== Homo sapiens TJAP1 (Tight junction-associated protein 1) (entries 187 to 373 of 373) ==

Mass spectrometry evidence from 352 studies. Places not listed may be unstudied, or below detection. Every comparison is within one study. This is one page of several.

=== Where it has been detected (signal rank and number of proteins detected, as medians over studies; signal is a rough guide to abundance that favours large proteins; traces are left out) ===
SH-SY5Y cells; no. 4800 of 8600 (8 studies, middle half 4400 to 4900)
bone marrow mesenchymal stromal cells; no. 4000 of 5800 (1 study)
cardiac endothelial cells; no. 4700 of 8400 (1 study)
MCF-7 cells; no. 4600 of 7600 (10 studies, middle half 3400 to 5200)
A375R cells; no. 3900 of 5600 (1 study)
HEK293 cells; no. 4700 of 7900 (14 studies, middle half 4400 to 5000)
blood outgrowth endothelial cells; no. 4800 of 8300 (1 study)
fibroblasts; no. 4500 of 7300 (1 study)
HEK293T cells; no. 4200 of 6400 (11 studies, middle half 3000 to 4900)
Jurkat cells; no. 4600 of 7500 (6 studies, 4000 to 5500)
cholangiocytes; no. 4600 of 7500 (1 study)
iPSC-derived macrophages; no. 5100 of 9100 (1 study)
MV4-11 cells; no. 4900 of 8400 (2 studies, 4300 to 5500)
U937 cells; no. 4300 of 6400 (3 studies, 2800 to 4500)
HEL92.1.7 cells; no. 4100 of 5800 (1 study)
melanoma cells; no. 4600 of 7400 (1 study)
KG-1 cells; no. 4200 of 6000 (1 study)
synovial fibroblasts; no. 4100 of 6000 (1 study)
WM239A cells; no. 4500 of 7200 (1 study)
umbilical vein endothelial cells; no. 4300 of 6500 (1 study)
KM12 cells; no. 4400 of 6700 (1 study)
A2780 cells; no. 4700 of 7600 (2 studies, 4000 to 5500)
tumor; no. 4300 of 6200 (1 study)
NALM-6 cells; no. 4900 of 8100 (1 study)
ovarian tumor; no. 4900 of 8100 (2 studies, 4600 to 5200)
SNU-423 cells; no. 4400 of 6600 (1 study)
colorectal tumor; no. 5500 of 10000 (1 study)
transplanted colon organoids; no. 4500 of 6700 (1 study)
U-87 MG cells; no. 4900 of 7900 (2 studies, 4400 to 5400)
SNU-C5 cells; no. 4900 of 8000 (1 study)
AsPC-1 cells; no. 4500 of 6700 (1 study)
trophectoderm-like cells; no. 5200 of 8600 (1 study)
SNU-C5 cells (Homo sapiens with Escherichia coli); no. 5300 of 9100 (1 study)
peripheral blood mononuclear cells; no. 4500 of 6600 (1 study)
Caco-2 cells (Homo sapiens with Severe acute respiratory syndrome coronavirus 2); no. 4800 of 7400 (1 study)
glioma stem cells; no. 5200 of 8500 (2 studies, 4500 to 5800)
MCF7 and T47D cells; no. 4800 of 7400 (1 study)
valve interstitial cells; no. 4900 of 7600 (1 study)
BE(2)-C cells; no. 4900 of 7400 (1 study)
HMy2.C1R cells; no. 5000 of 7700 (1 study)
Hep3B2.1-7 cells; no. 4600 of 6600 (1 study)
fibroblasts (Homo sapiens with human cytomegalovirus); no. 4600 of 6600 (1 study)
colon organoids; no. 4900 of 7400 (1 study)
leukemic stem/progenitor cells; no. 5000 of 7800 (1 study)
SW620 cells; no. 5100 of 7900 (1 study)
HT-29 cells; no. 5500 of 9100 (3 studies, 3600 to 6000)
SW1990 cells; no. 4800 of 7000 (1 study)
mobilized peripheral blood CD34+ cells; no. 5300 of 8300 (1 study)
PSN1 cells; no. 5500 of 8900 (1 study)
SW480 cells; no. 5400 of 8500 (3 studies, 5200 to 5800)
A549 cells; no. 5300 of 8000 (7 studies, 3500 to 6000)
microglia; no. 5000 of 7200 (1 study)
articular chondrocytes; no. 5100 of 7200 (1 study)
LS1034 cells; no. 5300 of 7900 (1 study)
pancreatic tumor; no. 5500 of 8200 (2 studies, 5300 to 5600)
BT-20 cells; no. 5600 of 8100 (1 study)
cultured cancer cells; no. 5700 of 8300 (1 study)
mammary xenograft tumor (Homo sapiens with Mus musculus); no. 5600 of 8100 (1 study)
Merkel cell carcinoma xenograft tumor (Homo sapiens with Mus musculus); no. 6600 of 11000 (1 study)
HEK293 Flp-In cells; no. 5900 of 8400 (1 study)
NCI-H660 cells; no. 6300 of 9500 (1 study)

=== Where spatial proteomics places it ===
cytosol (UniProt gives Golgi and cell junction); SGBS adipocytes, SGBS preadipocytes, A549 cells
nucleus (UniProt gives Golgi and cell junction); NCI-H1975 cells, Flp-In 293 cells
cytosol, including cytoskeleton (UniProt gives Golgi and cell junction); HCC827 cells, MCF7 cells

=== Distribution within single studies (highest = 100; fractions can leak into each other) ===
HCC1937 cells 100, HCC1569 cells 99, BT-549 cells 89, LCC2 cells 63, down to SK-BR-3 cells 47
induced pluripotent stem cells 100, RKO cells 69, HT-29 cells 44
SNU-387 cells 100, HLE cells 73, HLF cells 65, PH5CH hepatocytes 54, down to HuH-1 cells 27
A431 cells 100, LPS141 cells 55, NCI-H1975 cells 52, BLM cells 51, down to K562 cells 17
U2OS cells 100, MCF7 cells 23, RKO cells 19, HepG2 cells 13, down to A549 cells 3
SNU-387 cells 100, HLE cells 73, PH5CH-LTm cells 68, HLF cells 64, down to HuH-1 cells 27
NCI-H23 cells culture medium 100, NCI-H1975 cells culture medium 41

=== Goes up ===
human A549-ACE2 cells; DZNep vs vehicle, SARS-CoV-2 infected: quantified only in SARS-CoV-2 DZNep (n=4)
human BT-549 breast cancer cells vs human MCF-10A breast epithelial cells; BT-549 triple-negative breast cancer cells vs non-tumorigenic MCF-10A cells: 1.9× (n=9)
human Calu-3 cells; SARS-CoV-2 infection (24 h) vs mock: 1.4× (n=3)
human CHLA-10 Ewing sarcoma cells with doxycycline-inducible EWSR1-FLI1 shRNA; doxycycline-induced EWSR1-FLI1 knockdown vs untreated: 1.5× (n=3)
cultured human cells; FBL knockdown vs scrambled control, 48 h: 1.3× (n=3)
cultured human cells; FBL knockdown vs scrambled control, 96 h: 1.4× (n=3)
human HEK293T cells; MLN4924 (2 µM, 24 h) vs DMSO: 2× (n=3)
human HEK293T cells; chronic heat stress 39 °C for 4 days vs 37 °C, Hsp90α knockout: 2.2× (n=3)
human HEK293T cells; chronic heat stress 39 °C for 4 days vs 37 °C, Hsp90β knockout: 1.5× (n=3)
human HEK293T cells; MLN4924 vs DMSO in complete medium: 2.4× (n=4)
human HEK293T cells; MLN4924 vs DMSO in cysteine-free medium: 2.9× (n=4)
immature hepatocytes (day 16 of differentiation) derived from human embryonic stem cells; HNF4A DNA-binding domain deletion vs wild type, at day 16: quantified only in Day 16 DBD mutant (n=4)
human induced pluripotent stem cells differentiated into keratinocytes in culture; day 17 of differentiation vs day 0: 1.7× (n=5)
human KOLF2.1J iPSCs differentiated into neurons in culture; day 7 of neuronal differentiation vs undifferentiated iPSCs: 12× (n=5)
human KOLF2.1J iPSCs differentiated into neurons in culture; day 10 of neuronal differentiation vs undifferentiated iPSCs: 14× (n=5)
human KOLF2.1J iPSCs differentiated into neurons in culture; day 14 of neuronal differentiation vs undifferentiated iPSCs: 18× (n=5)
human KOLF2.1J iPSCs differentiated into neurons in culture; day 21 of neuronal differentiation vs undifferentiated iPSCs: 24× (n=5)
human KOLF2.1J iPSCs differentiated into neurons in culture; day 28 of neuronal differentiation vs undifferentiated iPSCs: 27× (n=5)
human Ff-I01 iPSCs differentiated into hepatocyte-like cells in 2D culture; day 4 of differentiation vs day 0 iPSCs: 1.5× (n=2)
human Ff-I01 iPSCs differentiated into hepatocyte-like cells in 2D culture; day 7 of differentiation vs day 0 iPSCs: 1.7× (n=3)
human Ff-I01 iPSCs differentiated into hepatocyte-like cells in 2D culture; day 9 of differentiation vs day 0 iPSCs: 1.6× (n=3)
human Ff-I01 iPSCs differentiated into hepatocyte-like cells in 2D culture; day 11 of differentiation vs day 0 iPSCs: 1.5× (n=3); this study has 2 more such comparisons
human MCF7 breast cancer cells; long-term estrogen-deprived (LTED) vs parental, both serum-starved and unstimulated: 2.4× (n=3)
human MCF7 breast cancer cells; tamoxifen-resistant (TAMR) vs parental, both serum-starved and unstimulated: 1.8× (n=3)
human MCF7 breast cancer cells; long-term estrogen-deprived (LTED) cells in their own estrogen-free medium vs parental cells in normal medium: 3× (n=3)
human MCF7 breast cancer cells; tamoxifen-resistant (TAMR) cells with 4-hydroxytamoxifen vs parental cells in normal medium: 2× (n=3)
human MCF7 breast cancer cells; long-term estrogen deprivation vs parental regular medium: 2× (n=3)
human MDA-MB-231 breast cancer cells vs human MCF-10A breast epithelial cells; MDA-MB-231 triple-negative breast cancer cells vs non-tumorigenic MCF-10A cells: 2.7× (n=9)
human primary myoblasts from quadriceps muscle; Zika virus Pf13 (48 h) vs mock-infected: quantified only in Pf13 48 h (n=3)
human OCI-Ly18 diffuse large B cell lymphoma cells; DOT1L inhibitor plus EZH2 inhibitor vs DMSO: 1.8× (n=4)
human U1 promonocytic cells latently infected with HIV-1; DON plus prostratin vs untreated: 1.4× (n=3)

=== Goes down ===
human 22Rv1 prostate cancer cells vs human RWPE-1 benign prostate epithelial cells; 22Rv1 prostate cancer cells vs benign RWPE-1 cells, both in MEM: 1.7× (n=3)
human A375 melanoma cells; CR-1-31-B (10 nM, 36 h) vs DMSO: 1.8× (n=4)
BRAF-inhibitor-resistant human A375R melanoma cells selected with PLX4032; CR-1-31-B (10 nM, 36 h) vs DMSO: 1.6× (n=4)
brain organoids derived from human induced pluripotent stem cells; prototypic OROV BeAn infection vs mock: 1.8× (n=3)
10-week cortical organoids differentiated from human induced pluripotent stem cells vs human induced pluripotent stem cells (UCLiOO017-A-1 line); cortical organoids (IDMA medium) vs undifferentiated iPSCs: quantified only in iPSC (n=3)
human fibroblast cells; Sendai virus (4 h) vs uninfected: 1.4× (n=2)
human fibroblast cells; Sendai virus (6 h) vs uninfected: 1.5× (n=2)
human fibroblast cells; Sendai virus (8 h) vs uninfected: 1.4× (n=2)
human HEK293 cells; BI03058451 (1 µM, 24 h) vs DMSO: 1.8× (n=3)
human HEK293 cells; cycloheximide (100 µg/ml, 24 h) vs DMSO: 1.7× (n=3)
human HEK293 cells; CC-885 (1 µM, 24 h) vs DMSO: 1.5× (n=3)
human HEK293T cells; NDUFB10 knockout vs wild type: 1.6× (n=3)
human HepG2 hepatoma cells; diclofenac vs DMSO vehicle: 1.9× (n=3)
human HMC3 microglial cells; narciclasine (24 h) vs DMSO: 1.8× (n=3)
human hiPSC-derived Ngn2-induced neurons vs human hiPSCs; Ngn2-induced neurons (18 days) vs hiPSCs: 5.6× (n=2)
H9 human embryonic stem cells differentiating into induced neurons by NGN2 induction; day 4 vs day 0 of neuronal differentiation: 1.4× (n=2)
H9 human embryonic stem cells differentiating into induced neurons by NGN2 induction; day 6 vs day 0 of neuronal differentiation: 1.4× (n=2)
H9 human embryonic stem cells differentiating into induced neurons by NGN2 induction; day 8 vs day 0 of neuronal differentiation: 1.6× (n=2)
H9 human embryonic stem cells differentiating into induced neurons by NGN2 induction; day 10 vs day 0 of neuronal differentiation: 2.3× (n=2)
H9 human embryonic stem cells differentiating into induced neurons by NGN2 induction; day 12 vs day 0 of neuronal differentiation: 2.5× (n=2)
human iPSC-derived cells carrying doxycycline-inducible NGN2, cultured feeder-free; day 7 of neuronal induction vs undifferentiated iPSCs: quantified only in iPSC (n=3)
human iPSC-derived cells carrying doxycycline-inducible NGN2, cultured feeder-free; day 14 of neuronal induction vs undifferentiated iPSCs: quantified only in iPSC (n=3)
human induced pluripotent stem cells 201B7 vs human dermal fibroblasts HDF1388 in culture; iPSC 201B7 vs parental dermal fibroblasts: 2.6× (n=3)
human K029A melanoma cells; pitavastatin (24 h) vs DMSO, in BRAF-inhibitor resistant cells: 1.3× (n=3)
human LNCaP prostate cancer cells vs human RWPE-1 benign prostate epithelial cells; LNCaP prostate cancer cells vs benign RWPE-1 cells, both in MEM: 2.6× (n=3)
human induced pluripotent stem cell-derived retinal pigment epithelium monolayers; 48 h after enzymatic dissociation vs undissociated monolayer: 1.3× (n=3)
intact dorsal forebrain-enriched telencephalic organoids grown from human H9 embryonic stem cells; day 60 vs day 40: 1.4× (n=3)
intact dorsal forebrain-enriched telencephalic organoids grown from human H9 embryonic stem cells; day 90 vs day 60: 1.3× (n=3)
PMA-differentiated human THP-1 macrophages; MVA infection (12 h) vs mock-infected (12 h): 1.3× (n=2)
PMA-differentiated human THP-1 macrophages; MVA infection with cytosine arabinoside (12 h) vs mock-infected (12 h): 1.3× (n=2)
chromatin fraction of human U2OS cells; H2O2 (20 min) vs untreated: 1.9× (n=4)
chromatin fraction of human U2OS cells; H2O2 (60 min) vs untreated: 2.9× (n=4)
tissue-engineered human veins; reconditioning with whole blood vs decellularized: 1.4× (n=15)

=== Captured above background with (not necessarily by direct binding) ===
streptavidin pull-downs from human HEK293T cells transiently expressing BirA* fusion proteins; BirA*-PHF21A pull-down vs BirA*-NLS: quantified only in PHF21A bait (n=3)

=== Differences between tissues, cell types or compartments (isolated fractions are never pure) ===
Homo sapiens CD4+ T cells; nucleus vs cytosol, resting cells: 2.7× lower (n=3)
Homo sapiens CD4+ T cells; membrane/organelle fraction vs cytosol, resting cells: 1.7× lower (n=3)
Homo sapiens; foreskin fibroblasts vs H9 embryonic stem cells: 1.3× higher (n=3)
human HEK293T cells expressing cleavable epitope-tagged SEC61b; microsomes vs cell lysate: 1.7× lower (n=3)
Homo sapiens; HT-29 cells vs iPSCs: 2.3× lower (n=3)
Homo sapiens; RKO cells vs iPSCs: 1.4× lower (n=3)

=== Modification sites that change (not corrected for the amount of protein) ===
K8 acetylation (Q5JTD0): human JJN3 multiple myeloma cells; KANSL2 knockout vs wild type: 1.4× higher (n=4)
S214 phosphorylation (Q5JTD0): human BT-474 cells; 10% serum (10 min) vs untreated: 1.5× higher (n=4)
S214 phosphorylation (Q5JTD0): human cardiac myocytes (HCM) in culture; 10% serum (10 min) vs untreated: 3.1× higher (n=4)
S214 phosphorylation (Q5JTD0): human DLD-1 cells; 10% serum (10 min) vs untreated: 1.7× higher (n=4)
S214 phosphorylation (Q5JTD0): human HCT116 cells; Salmonella infection (30 min) vs uninfected: 3.4× higher (n=3)
S214 phosphorylation (Q5JTD0): human HCT116 cells; Salmonella infection (2 h) vs uninfected: 1.8× higher (n=3)
S214 phosphorylation (Q5JTD0): human HCT116 cells; Salmonella infection for 2 h vs 30 min: 1.7× lower (n=3)
S214 phosphorylation (Q5JTD0): human ML-1 cells; 10% serum (10 min) vs untreated: 1.6× higher (n=4)
S300 phosphorylation (Q5JTD0): human 5637 bladder cancer cells; hypoxia and glucose deprivation vs normoxia and glucose-replete: 1.7× higher (n=3)
S300 phosphorylation (Q5JTD0): human 59M ovarian cancer cells; CT45 siRNA vs control siRNA, untreated: 2× lower (n=4)
S300 phosphorylation (Q5JTD0): human MIA PaCa-2 pancreatic cancer cells; MRTX1257 (24 h) vs DMSO: 1.5× lower (n=4)
S300 phosphorylation (Q5JTD0): human OVCAR5 ovarian cancer cells; cisplatin for 24 h vs untreated, V5 control cells: 2.1× lower (n=4)
S300 phosphorylation (Q5JTD0): human OVCAR5 ovarian cancer cells; cisplatin for 24 h vs untreated, V5-CT45 cells: 3.5× lower (n=4)
S300 phosphorylation (Q5JTD0): human retinal pigment epithelial cells; okadaic acid vs untreated: 1.4× lower (n=3)
S300 phosphorylation (Q5JTD0): human pluripotent stem cells differentiating into cerebral organoids; 8 days vs 0 min of differentiation: 1.7× higher (n=4)
S300 phosphorylation (Q5JTD0): human SW837 colorectal cancer cells; MRTX1257 (72 h) vs DMSO: 1.5× lower (n=4)
S300 phosphorylation (Q5JTD0): CMAS knockout THP-1 macrophages stimulated with LPS; lipid-tethered Siglec-9 glycopolypeptide vs vehicle, both with LPS for 5 min: 1.8× higher (n=3)
S320 phosphorylation (Q5JTD0): human RPE-1 retinal pigment epithelial cells; kinase-dead DYRK1A(K188R)-SFB vs wild-type DYRK1A-SFB overexpression: 1.7× lower (n=4)
S320 phosphorylation (Q5JTD0): human skin-derived mast cells cultured from skin; SCF (8 min) vs untreated: 1.8× lower (n=3)
S320 phosphorylation (Q5JTD0): human skin-derived mast cells cultured from foreskin tissue; SCF (8 min) vs untreated: 1.8× lower (n=3)
S345 phosphorylation (Q5JTD0): human cardiac myocytes (HCM) in culture; 10% serum (10 min) vs untreated: 3.1× lower (n=4)
S359 phosphorylation (Q5JTD0): human BT-474 cells; 10% serum (10 min) vs untreated: 2.8× higher (n=4)
S359 phosphorylation (Q5JTD0): human ML-1 cells; 10% serum (10 min) vs untreated: 4.3× higher (n=4)
S491 phosphorylation (Q5JTD0): human ACHN kidney cancer cells with RICTOR shRNA vs human ACHN kidney cancer cells with scrambled shRNA; RICTOR shRNA vs scrambled shRNA, both not irradiated: 2.3× higher (n=4)
S491 phosphorylation (Q5JTD0): human HCT116 cells; Salmonella infection (30 min) vs uninfected: 2.1× higher (n=3)
S491 phosphorylation (Q5JTD0): human HCT116 cells; Salmonella infection (2 h) vs uninfected: 2.2× higher (n=3)
S491 phosphorylation (Q5JTD0): human RPE-1 retinal pigment epithelial cells; kinase-dead DYRK1A(K188R)-SFB vs wild-type DYRK1A-SFB overexpression: 2× higher (n=4)
S531 phosphorylation (Q5JTD0): human cardiac myocytes (HCM) in culture; 10% serum (10 min) vs untreated: 2.4× lower (n=4)
S531 phosphorylation (Q5JTD0): human DLD-1 cells; 10% serum (10 min) vs untreated: 2.3× lower (n=4)
S531 phosphorylation (Q5JTD0): human HaCaT cells; 10% serum (10 min) vs untreated: 2.3× lower (n=4)
S545 phosphorylation (Q5JTD0): human 59M ovarian cancer cells; CT45 siRNA vs control siRNA, carboplatin: 1.7× lower (n=4)
S545 phosphorylation (Q5JTD0): human U2OS cells; roscovitine (10 µM, 48 h) vs DMSO: 1.3× lower (n=3)
T422 phosphorylation (Q5JTD0): washed blood platelets from healthy adult volunteers; CRP-XL (10 µg/ml, 5 min) vs resting: 1.3× lower (n=5)
T422 phosphorylation (Q5JTD0): human cardiac myocytes (HCM) in culture; 10% serum (10 min) vs untreated: 1.8× higher (n=4)
T422 phosphorylation (Q5JTD0): human DLD-1 cells; 10% serum (10 min) vs untreated: 1.7× higher (n=4)
T422 phosphorylation (Q5JTD0): human MDA-MB-231 breast cancer cells; 500 nM HSND80 (24 h) vs DMSO: 2× lower (n=4)
T422 phosphorylation (Q5JTD0): human retinal pigment epithelial cells; USP7 inhibitor (4 h) vs untreated: 1.6× higher (n=2)
T422 phosphorylation (Q5JTD0): human RPE1 epithelial cells; DYRK1B-SFB overexpression (doxycycline, 36 h) vs DYRK1B control line: 1.3× lower (n=2)
T422 phosphorylation (Q5JTD0): human RPE-1 retinal pigment epithelial cells; DYRK1A(WT)-SFB overexpression vs parental: 2.3× higher (n=4)
T422 phosphorylation (Q5JTD0): human RPE-1 retinal pigment epithelial cells; kinase-dead DYRK1A(K188R)-SFB vs wild-type DYRK1A-SFB overexpression: 2.5× lower (n=4)
T422 phosphorylation (Q5JTD0): differentiated human SGBS adipocytes at day 12 vs human SGBS preadipocytes; differentiated adipocytes (solvent) vs preadipocytes: 34× lower (n=4)
T422 phosphorylation (Q5JTD0): human SW-480 colorectal adenocarcinoma cells; LB-100 (4 µM, 12 h) vs untreated: quantified only in LB-100 (n=4)
T547 phosphorylation (Q5JTD0): human pluripotent stem cells differentiating into cerebral organoids; 4 days vs 0 min of differentiation: 1.5× higher (n=4)
T547 phosphorylation (Q5JTD0): human pluripotent stem cells differentiating into cerebral organoids; 8 days vs 0 min of differentiation: 1.3× higher (n=4)
Y326 phosphorylation (Q5JTD0): human HaCaT cells; 10% serum (10 min) vs untreated: 14× lower (n=4)